# SWS2, Small ribosomal subunit protein uS13m in Saccharomyces cerevisiae

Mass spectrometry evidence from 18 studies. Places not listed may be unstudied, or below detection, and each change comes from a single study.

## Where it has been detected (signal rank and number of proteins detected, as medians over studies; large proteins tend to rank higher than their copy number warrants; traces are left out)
  cultured cells [no. 2000 of 3700 (10 studies, middle half 1700 to 2100)]

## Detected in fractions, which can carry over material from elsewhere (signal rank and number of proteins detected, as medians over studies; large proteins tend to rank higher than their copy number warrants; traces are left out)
  cultured cells, mitochondria [no. 530 of 2700 (4 studies, 210 to 1100)]

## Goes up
  ethanol vs glucose as carbon source, wild type [Saccharomyces cerevisiae cells]: 2.2-fold (n=4)

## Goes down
  2 h recovery vs YPE growth, wild type [Saccharomyces cerevisiae cells]: 1.8-fold (n=3)
  10 h vs 0 h in sporulation medium [diploid SK1 budding yeast cells]: 2.5-fold (n=3)
  37 °C vs 23 °C in wild type [mitochondria isolated from Saccharomyces cerevisiae YPH499 cells]: 2-fold (n=4)

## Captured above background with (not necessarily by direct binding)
  HA-PUB1 WT pull-down vs background control pull-down [anti-HA pull-downs from Saccharomyces cerevisiae cell lysates]: quantified only in PUB1 WT (n=5)
  FLAG-tagged Jlp2 pull-down vs HA-tagged Jlp2 control [anti-FLAG pull-downs from Saccharomyces cerevisiae cells]: 6.5-fold (n=4)